## Rab2b (RAB2B, member RAS oncogene family), Rattus norvegicus

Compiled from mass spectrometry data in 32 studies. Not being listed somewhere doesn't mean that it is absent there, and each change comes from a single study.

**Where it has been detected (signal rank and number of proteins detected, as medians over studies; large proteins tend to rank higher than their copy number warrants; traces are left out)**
* INS-1E cells | #350 of 10000 (1 study)
* cerebral cortex | #620 of 3900 (1 study)
* brain | #660 of 3600 (4 studies, 220 to 2000)
* glomerulus | #1600 of 6200 (1 study)
* hippocampus | #1600 of 5600 (5 studies, 920 to 3100)
* frontal cortex | #1700 of 5800 (2 studies, 540 to 2800)
* neurointermediate lobe of pituitary | #2400 of 7300 (2 studies, 1700 to 3000)
* left atrium | #2200 of 5600 (1 study)
* PC12 cells | #1900 of 3600 (1 study)
* right atrium | #2400 of 5700 (1 study)
* cortical neurons | #2200 of 4700 (1 study)
* testis | #2200 of 4400 (2 studies, 1100 to 3400)
* right ventricle | #2500 of 5300 (1 study)
* medial amygdala | #2300 of 4500 (1 study)
* cultured neuronal cells | #2700 of 6300 (1 study)
* left ventricle | #2600 of 5400 (1 study)
* spinal cord | #3100 of 6700 (2 studies, 1300 to 4800)
* nucleus accumbens | #3100 of 5900 (2 studies, 2700 to 3500)
* cerebellum molecular layer | #3100 of 5100 (1 study)
* kidney tubules | #3300 of 5900 (1 study)
* heart | #3700 of 6700 (1 study)
* cerebellar white matter | #3200 of 4900 (1 study)
* heart primordium | #4000 of 7200 (1 study)
* bone marrow mesenchymal stromal cells | #4200 of 7300 (1 study)
* primitive heart tube | #4300 of 7100 (1 study)

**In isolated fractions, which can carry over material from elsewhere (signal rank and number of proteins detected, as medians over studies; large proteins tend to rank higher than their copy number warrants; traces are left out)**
* INS-1E cells, membranes | #150 of 9300 (1 study)
* brain, synaptic vesicles | #220 of 2300 (2 studies, 130 to 310)
* INS-1E cells, nucleus | #440 of 9300 (1 study)
* INS-1E cells, cytoplasm | #1200 of 6800 (1 study)
* L6 myoblasts, membranes | #1500 of 6200 (1 study)

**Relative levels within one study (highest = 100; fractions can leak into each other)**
* fractions of INS-1E cells: membranes 100, nucleus 51, whole 39, cytoplasm 13

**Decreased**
* 7-day myotubes vs undifferentiated myoblasts, in membrane-enriched fraction of rat L6 myoblast cell line differentiated into myotubes: 1.3-fold (n=3)

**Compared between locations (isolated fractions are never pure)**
* synaptic vesicle fraction vs synaptosome fraction, in Rattus norvegicus brain: 6-fold higher (n=3)
* cytoplasm vs total lysate, in Rattus norvegicus INS-1E cells: 4.5-fold lower (n=3)
* membrane fraction vs total lysate, in Rattus norvegicus INS-1E cells: 2-fold higher (n=3)